# Bordetella pertussis Pyruvate dehydrogenase E1 beta subunit (BP0628)

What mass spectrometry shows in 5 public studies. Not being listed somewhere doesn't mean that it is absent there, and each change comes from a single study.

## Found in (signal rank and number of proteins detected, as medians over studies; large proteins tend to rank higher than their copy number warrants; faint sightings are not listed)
  cultured cells — no. 550 of 1500 (4 studies, 480 to 880)

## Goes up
  Bordetella pertussis Tohama I cultured in Steiner-Scholte medium; hfq deletion vs wild type, both in iron-replete medium: 2.2x (n=4)
  Bordetella pertussis Tohama I cultured in Steiner-Scholte medium; iron-depleted vs iron-replete medium, wild type: 1.7x (n=4)
  Bordetella pertussis Tohama I cells from batch bioreactor cultures in chemically defined Stainer-Scholte-derived medium; 26 h vs 22 h of batch culture: 1.6x (n=3)
  Bordetella pertussis Tohama I cells grown in Stainer-Scholte medium; 50 mM MgSO4 modulating conditions vs non-modulating conditions, in wild type: 5.9x (n=5)

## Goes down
  Bordetella pertussis Tohama I cells from batch bioreactor cultures in chemically defined Stainer-Scholte-derived medium; 18 h 45 min vs 12 h of batch culture: 1.6x (n=3)